**Transmembrane protein (TGGT1_313440), Toxoplasma gondii**

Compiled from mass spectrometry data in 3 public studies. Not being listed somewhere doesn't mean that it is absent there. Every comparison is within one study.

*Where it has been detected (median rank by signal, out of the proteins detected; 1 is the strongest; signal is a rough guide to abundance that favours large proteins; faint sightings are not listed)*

* cultured cells — no. 1200 of 2600 (1 study)
* tachyzoites — no. 2100 of 4800 (2 studies, 1900 to 2200)

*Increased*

* Toxoplasma gondii GT1 tachyzoites purified from infected human foreskin fibroblast cultures | iron depletion (deferoxamine) vs control | 1.7x (n=3)